Title: argF ornithine carbamoyltransferase in Haloferax volcanii [HVO_0041]

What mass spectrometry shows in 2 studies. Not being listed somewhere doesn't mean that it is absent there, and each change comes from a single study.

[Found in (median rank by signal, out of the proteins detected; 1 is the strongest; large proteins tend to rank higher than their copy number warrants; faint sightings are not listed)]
  cultured cells: rank 850 of 2200 (1 study)

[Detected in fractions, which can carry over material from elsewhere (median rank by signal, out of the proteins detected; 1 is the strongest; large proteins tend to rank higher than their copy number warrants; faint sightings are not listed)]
  cultured cells, soluble fraction: rank 160 of 2200 (1 study)
  cultured cells, membranes: rank 360 of 2200 (1 study)